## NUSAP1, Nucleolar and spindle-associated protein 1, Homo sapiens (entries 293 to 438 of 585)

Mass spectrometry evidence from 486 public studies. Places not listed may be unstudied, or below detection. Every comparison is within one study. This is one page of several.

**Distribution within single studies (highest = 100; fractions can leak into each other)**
Jurkat cells 100, HEK293T cells 37, CAL-33 cells 36, SK-N-AS cells 25
PH5CH hepatocytes 100, Hep3B cells 95, Huh7 cells 63, HLE cells 58, down to SNU-182 cells 8
NCI-H2030 cells 100, LPS141 cells 72, K562 cells 65, SK-MEL-147 cells 51, down to MCF7 cells 24
MIA PaCa-2 cells 100, Panc 10.05 cells 56, PANC-1 cells 42, AsPC-1 cells 37, down to HPAC cells 12
U2OS cells 100, LNCaP cells 62, Jurkat cells 59, K562 cells 35, down to HepG2 cells 4
PH5CM-LTb1 cells 100, PH5CH-LTm cells 83, PH5CH cells 63, Hep3B cells 60, down to SNU-182 cells 5
fractions of neural stem cells: nucleus 100, whole 54, cytosol 44
K562 cells 100, MOLM-16 cells 71, NOMO-1 cells 38

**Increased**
human A375 melanoma cells; CR-1-31-B (10 nM, 36 h) vs DMSO: 1.8× (n=4)
primary B cells isolated from human peripheral blood and cultured; EBV infection (4 days) vs uninfected: 5.9× (n=3)
primary B cells isolated from human peripheral blood and cultured; EBV infection (7 days) vs uninfected: 5.5× (n=3)
primary B cells isolated from human peripheral blood and cultured; EBV infection (14 days) vs uninfected: 5.3× (n=3)
primary B cells isolated from human peripheral blood and cultured; EBV infection (28 days) vs uninfected: 5.7× (n=3)
chromatin fraction of human BLaER1 cells; 24 h after induction vs uninduced, both DMSO vehicle: 1.7× (n=3)
human clear cell renal cell carcinoma (ccRCC) cell line cells; STBD1 siRNA knockdown vs control siRNA: 1.8× (n=3)
cultured human cells; covalent PIN1 inhibitor CL41 vs DMSO: 1.5× (n=2)
human cultured cells; cysteine vs untreated: 1.7× (n=3)
FACS-sorted erythroid cells from in vitro differentiation of human CD34+ hematopoietic stem and progenitor cells; late basophilic stage vs proerythroblast/early basophilic stage: 2× (n=4)
FACS-sorted erythroid cells from in vitro differentiation of human CD34+ hematopoietic stem and progenitor cells; polychromatophilic stage vs late basophilic stage: 2.9× (n=4)
laser-microdissected epithelial cells from human fallopian tube lesions and high-grade serous carcinoma; invasive carcinoma vs FOXJ1-negative epithelium: 1.9× (n=6)
human fibroblast cells; Sendai virus (6 h) vs uninfected: 1.4× (n=2)
human fibroblast cells; Sendai virus (8 h) vs uninfected: 1.5× (n=2)
human HCT-116 colon cancer cells; CB039 (24 h) vs DMSO: 1.6× (n=4)
human HCT-116 colon cancer cells; CB093 (24 h) vs DMSO: 2.1× (n=4)
human HEK293 cells; MRPS27 knockout vs wild type: 2.5× (n=4)
human HEK293 cells; MRPS31 knockout vs wild type: 3.4× (n=4)
human HEK293 cells; MG132 vs untreated, in wild type: 2× (n=3)
human HEK293 cells; MG132 vs untreated, in Tim8b knockout: 2× (n=3)
human HEK-293 cells with a doxycycline-inducible GFP-TDP-43 wild type transgene; doxycycline induction of GFP-TDP-43 wild type vs uninduced: 1.7× (n=4)
human HEK293 cells; COX6B1 knockout vs wild type: 3× (n=3)
human HEK293 cells; ATP5F1B knockout vs wild type: 1.5× (n=3)
human HEK293T cells; MLN4924 (2 µM, 6 h) vs DMSO: 2.3× (n=3)
human HEK293T cells; MLN4924 (2 µM, 24 h) vs DMSO: 4.5× (n=3)
human HEK293 Flp-In T-REx cells expressing PSMA4-miniTurbo; MG132 (20 µM, 4 h) vs untreated: 1.6× (n=4)
human HEK293T cells; chronic heat stress 39 °C for 1 day vs 37 °C, wild type: 2× (n=3)
human HEK293T cells; chronic heat stress 39 °C for 1 day vs 37 °C, Hsp90α knockout: 2.5× (n=3)
human HEK293T cells; chronic heat stress 39 °C for 4 days vs 37 °C, Hsp90α knockout: 1.6× (n=3)
human HEK293T cells; chronic heat stress 39 °C for 1 day vs 37 °C, Hsp90β knockout: 1.5× (n=3)
human HEK293T cells; MG132 vs DMSO in complete medium: 3.4× (n=4)
human HEK293T cells; MLN4924 vs DMSO in complete medium: 5.3× (n=4)
human HEK293T cells; MG132 vs DMSO in cysteine-free medium: 2.9× (n=4)
human HEK293T cells; MLN4924 vs DMSO in cysteine-free medium: 4.6× (n=4)
human hematopoietic stem cells cultured ex vivo; day 11 vs day 7 of culture: 5.1× (n=4)
human Hep3B hepatoma cells with endogenous PNPLA3 (HiBiT-tagged); PNPLA3-I148M vs wild-type PNPLA3: 1.4× (n=8)
human Hep3B hepatoma cells with endogenous PNPLA3 (HiBiT-tagged); PNPLA3-I148M vs wild-type PNPLA3, both treated with oleic acid for 16 h: 1.5× (n=8)
human HFF-1 foreskin fibroblasts; HCMV infection (48 h) vs mock, in wild-type cells: 5.5× (n=4)
human HFF-1 foreskin fibroblasts; HCMV infection (72 h) vs mock, in wild-type cells: 2.6× (n=4)
human HFFF-TERT fibroblasts; MG132 (from 2 h after infection) vs no MG132, in vaccinia virus infection at 12 h: 1.5× (n=3)
human HT-1080 cells; NCGC-6782 (1 µM, 24 h) vs DMSO: 2.2× (n=4)
human hTERT-RPE-1 cells synchronised with palbociclib; 6 h (S phase) vs 0 h after release from palbociclib arrest: 2× (n=2)
human hTERT-RPE-1 cells synchronised with palbociclib; 10 h (G2) vs 0 h after release from palbociclib arrest: 4.1× (n=2)
human hTERT-RPE-1 cells synchronised with palbociclib; 15 h (M/early G1) vs 0 h after release from palbociclib arrest: 6.7× (n=2)
human imBMEP-A immortalized bone marrow erythroid progenitor cells; day 7 vs day 0 of differentiation: 9.3× (n=8)
proliferative early-passage human IMR90 lung fibroblasts; DMAG-17 (3 days) vs untreated: 2.3× (n=3)
human IMR90 lung fibroblasts; 8 uM Bortezomib (4 h) vs untreated, proliferative cells: 2.1× (n=4)
human IMR90 lung fibroblasts; 8 uM Bortezomib (4 h) vs untreated, senescent cells: 2× (n=4)
H9 human embryonic stem cells differentiating into induced neurons by NGN2 induction; day 1 vs day 0 of neuronal differentiation: 2.2× (n=2)
H9 human embryonic stem cells differentiating into induced neurons by NGN2 induction; day 2 vs day 0 of neuronal differentiation: 1.5× (n=2)
H9 human embryonic stem cells differentiating into induced neurons by NGN2 induction; day 8 vs day 0 of neuronal differentiation: 1.5× (n=2)
H9 human embryonic stem cells differentiating into induced neurons by NGN2 induction; day 10 vs day 0 of neuronal differentiation: 1.6× (n=2)
human induced pluripotent stem cells 201B7 vs human dermal fibroblasts HDF1388 in culture; iPSC 201B7 vs parental dermal fibroblasts: quantified only in iPSC (n=3)
human induced pluripotent stem cells differentiated into keratinocytes in culture; passage 0 vs day 17 of differentiation: 2.3× (n=5)
human K029A melanoma cells; pitavastatin plus GGPP vs pitavastatin alone, in BRAF-inhibitor resistant cells: 1.7× (n=3)
human K562 cells separated by centrifugal elutriation; G2 phase vs G1 phase: 1.8× (n=3)
early-stage non-small cell lung cancer tumours; squamous cell carcinoma vs adenocarcinoma: 1.5× (n=32)
early-stage non-small cell lung cancer tumours; large cell carcinoma vs adenocarcinoma: 1.5× (n=22)
early-stage non-small cell lung cancer tumours; large cell neuroendocrine carcinoma vs adenocarcinoma: 2.7× (n=10)
soluble nuclear fraction of human MB135 myoblasts with inducible PABPN1 Ala16; doxycycline-induced expanded PABPN1 (Ala16) vs vehicle: 2.3× (n=3)
human MCF7 breast cancer cells; long-term estrogen-deprived (LTED) vs parental, both serum-starved and unstimulated: 1.6× (n=3)
human MCF7 breast cancer cells; tamoxifen-resistant (TAMR) vs parental, both serum-starved and unstimulated: 2.2× (n=3)
human MDA-MB-231 triple-negative breast cancer cells; cisplatin-resistant vs cisplatin-sensitive: 2.1× (n=3)
human MDA-MB-231 breast cancer cells; CX-5461 (18 h) vs untreated: 2× (n=5)
human MEL202 uveal melanoma cells with SF3B1 R625G mutation; talazoparib (50 nM, 48 h) vs DMSO: 2.2× (n=3)
human OV231 ovarian cancer cells; wheldone (1 µM, 24 h) vs DMSO: 1.6× (n=3)
human OV81.2 ovarian cancer cells; wheldone (1 µM, 24 h) vs DMSO: 1.7× (n=3)
human PC3 prostate cancer cells vs human RWPE-1 benign prostate epithelial cells; PC3 prostate cancer cells vs benign RWPE-1 cells, both in MEM: 1.8× (n=3)
laser-microdissected cells from formalin-fixed prostate tissue of a patient with signet ring cell carcinoma; signet ring carcinoma cells vs non-cancerous epithelial cells: quantified only in signet ring cells (n=3)
human PSN1 pancreatic cancer cells; JNJ-64619178 plus indisulam (96 h) vs DMSO: 1.7× (n=8)
human RD embryonal rhabdomyosarcoma cells; STAU1 knockdown vs control: 4.1× (n=3)
human induced pluripotent stem cell-derived retinal pigment epithelium monolayers; 48 h after enzymatic dissociation vs undissociated monolayer: 1.5× (n=3)
human RWPE-1 benign prostate epithelial cells; KSFM vs MEM culture medium in RWPE-1 cells: 1.7× (n=3)
human SK-N-BE2 neuroblastoma cells; VZV infection (30 h) vs uninfected: 1.5× (n=4)
human SKOV3-IP1 ovarian cancer cells; 500 nM decitabine vs untreated: 1.7× (n=3)
human U251 glioblastoma cells; 10 µM L41 (72 h) vs untreated: 1.7× (n=3)
human U251 glioblastoma cells; 10 µM ALGERNON (72 h) vs untreated: 1.8× (n=3)
human U251 glioblastoma cells carrying doxycycline-inducible shRNA; DYRK1A knockdown (doxycycline 72 h) vs same cells without doxycycline: 1.6× (n=3)
human U-2 OS osteosarcoma cells; CPSF6 knockdown vs non-silencing control, both at 32 °C: 2.9× (n=4)
human U-2 OS osteosarcoma cells; 32 °C vs 37 °C in CPSF6 knockdown cells: 3.6× (n=4)

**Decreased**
human 1BR3-hTERT immortalized fibroblasts; 6 Gy irradiation (48 h) vs untreated, in PBRM1 knockout cells: 3.5× (n=2)
human 22Rv1 prostate cancer cells vs human RWPE-1 benign prostate epithelial cells; 22Rv1 prostate cancer cells vs benign RWPE-1 cells, both in MEM: 1.6× (n=3)
human A375 melanoma cells; vemurafenib (24 h) vs untreated: 5.5× (n=3)
human A375 melanoma cells; riboflavin-deficient vs 1 µM riboflavin medium, 144 h: 5.1× (n=5)
human A431 epidermoid carcinoma cells; gefitinib (48 h) vs untreated, both with control siRNA: 1.6× (n=3)
human A549 lung adenocarcinoma cells; bleomycin (60 ug/mL, 72 h) vs DMSO control: quantified only in DMSO control (n=5)
human A549 lung epithelial cells; A. baumannii outer membrane vesicles (100 μg/ml, 3 h) vs PBS: 1.5× (n=5)
human A549 cells; influenza A virus infection (18 h) vs mock: 1.9× (n=3)
human A549-ACE2 cells; tubercidin vs DMSO, SARS-CoV infected: quantified only in SARS-CoV DMSO (n=4)
human A549-ACE2 cells; SARS-CoV-2 infection (24 h) vs uninfected: 1.5× (n=2)
differentiated polarized monolayers of human ARPE-19 cells; LPS (24 h) vs untreated: 1.3× (n=3)
concentrated conditioned medium of human bone marrow-derived multipotent stromal cells cultured in serum-free medium; CHIR99021 vs untreated: 2.6× (n=4)
brain organoids derived from human induced pluripotent stem cells; prototypic OROV BeAn infection vs mock: 3.6× (n=3)
brain organoids derived from human induced pluripotent stem cells; novel reassortant OROV infection vs mock: 2.5× (n=3)
human BxPC-3 pancreatic ductal adenocarcinoma cells; RS-35d (20 µM, 24 h) vs DMSO vehicle: quantified only in Control (n=3)
human Caco-2 cells; TNFa-mix vs untreated: 2× (n=6)
human Calu-3 cells; SARS-CoV-2 infection (24 h) vs mock: 1.4× (n=3)
differentiated epithelial cells of human colon organoids grown in vitro vs stem cells of human colon organoids grown in vitro; differentiated cells vs stem cells: 2× (n=3)
10-week cortical organoids differentiated from human induced pluripotent stem cells vs human induced pluripotent stem cells (UCLiOO017-A-1 line); cortical organoids (IDMA medium) vs undifferentiated iPSCs: quantified only in iPSC (n=3)
cultured human cells; FBL knockdown vs scrambled control, 96 h: 1.3× (n=3)
human DU145 prostate cancer cells; GC7 vs untreated: 1.9× (n=3)
embryoid bodies differentiated from human HS980 embryonic stem cells vs human HS980 embryonic stem cells; embryoid body differentiation vs undifferentiated stem cells: 1.5× (n=3)
FACS-sorted erythroid cells from in vitro differentiation of human CD34+ hematopoietic stem and progenitor cells; orthochromatic stage vs polychromatophilic stage: 2.4× (n=4)
patient-derived GNS166 glioma stem cells; 5 µM DDI199 (48 h) vs untreated: 5× (n=3)
patient-derived GNS166 glioma stem cells cultured as adherent neural stem cell cultures; 5 µM FRB44 vs untreated: 4.1× (n=4)
patient-derived GNS166 glioma stem cells cultured as adherent neural stem cell cultures; 5 µM FRB56 vs untreated: 4.4× (n=4)
human GSC456 glioblastoma stem cells; YRDC knockdown vs control knockdown, both in high threonine medium: 1.4× (n=4)
human HAP1 cells; IFNα2a vs untreated, in USP18 knockout: quantified only in KO (n=3)
human Flp-In T-REx HEK293 cells inducibly expressing V5-FLAG-tagged GCase or empty vector; E326K GCase overexpression vs empty vector: 1.4× (n=2)
human HEK293 cells; BI03058451 (1 µM, 24 h) vs DMSO: 1.6× (n=3)
human HEK293 cells; cycloheximide (100 µg/ml, 24 h) vs DMSO: 1.7× (n=3)
human HEK293 cells; CC-885 (1 µM, 24 h) vs DMSO: 1.5× (n=3)
human Hs578T breast cancer cells; CD44 siRNA knockdown vs control: 1.5× (n=3)
human HT-1080 fibrosarcoma cells; RSL3 vs vehicle (DMSO): 1.5× (n=3)
human HT-1080 cells; PSTK knockout vs wild type: 1.5× (n=5)
human HT-1080 cells; PSTK knockout vs wild type, both treated with BSO: quantified only in wild type + BSO (n=5)
human HT29 colorectal cancer cells; PHD2 and GSTP1 double knockout vs control: 1.8× (n=3)
human Huh7 hepatoma cells; 10 mM FAC with copper vs untreated: 1.8× (n=4)
human Huh7 hepatoma cells; 10 mM FAC with copper vs 10 mM FAC alone: 1.5× (n=4)
NP-40-insoluble fraction of human IMR90 lung fibroblasts; replicative senescent vs proliferative: 3.1× (n=4)
NP-40-insoluble fraction of human IMR90 lung fibroblasts; replicative senescent vs proliferative, both ATP-supplemented: 2.9× (n=4)
NP-40-soluble fraction of human IMR90 lung fibroblasts; replicative senescent vs proliferative, both ATP-supplemented: 2.7× (n=4)
total lysate of human IMR90 lung fibroblasts; replicative senescent vs proliferative: 3.2× (n=4)
proliferative early-passage human IMR90 lung fibroblasts; Inflachromene (5 days) vs untreated: quantified only in untreated (n=3)
proliferative early-passage human IMR90 lung fibroblasts; serum starvation (0.01% FBS, 1 day) vs complete medium: 9.2× (n=3)
proliferative early-passage human IMR90 lung fibroblasts; hydrogen peroxide (2 h, lysed 24 h later) vs untreated: 3.7× (n=3)
human IMR90 lung fibroblasts; replicative senescence vs proliferative cells: 2.7× (n=4)
human IMR90 lung fibroblasts; replicative senescence vs proliferative: 1.6× (n=4)
human IMR90 lung fibroblasts; replicative senescence vs proliferative, both treated with 8 uM Bortezomib for 4 h: 1.7× (n=4)
induced hepatocytes differentiated from human iPSCs in culture vs human induced pluripotent stem cells; induced hepatocytes vs iPSCs, both control: quantified only in iPSC control (n=5)
human hiPSC-derived Ngn2-induced neurons vs human hiPSCs; Ngn2-induced neurons (18 days) vs hiPSCs: 5.6× (n=2)
human iPSC-derived cells carrying doxycycline-inducible NGN2, cultured feeder-free; day 7 of neuronal induction vs undifferentiated iPSCs: quantified only in iPSC (n=3)
human iPSC-derived cells carrying doxycycline-inducible NGN2, cultured feeder-free; day 14 of neuronal induction vs undifferentiated iPSCs: 5.3× (n=3)
human enteroid-derived intestinal epithelial cell monolayers vs human 3D intestinal enteroids; 2D monolayer vs 3D enteroid, both in organoid growth medium: quantified only in 3D OGM (n=3)
human induced pluripotent stem cells differentiated into keratinocytes in culture; day 17 of differentiation vs day 0: 7.2× (n=5)
human KOLF2.1J iPSCs differentiated into neurons in culture; day 7 of neuronal differentiation vs undifferentiated iPSCs: 1300× (n=5)
human KOLF2.1J iPSCs differentiated into neurons in culture; day 28 of neuronal differentiation vs undifferentiated iPSCs: 14× (n=5)
human NGN3-inducible iPSC-derived neurons (NGN3m line) differentiated in culture; day 5 vs day 0 of doxycycline-induced NGN3 differentiation: quantified only in Day 0 (n=3)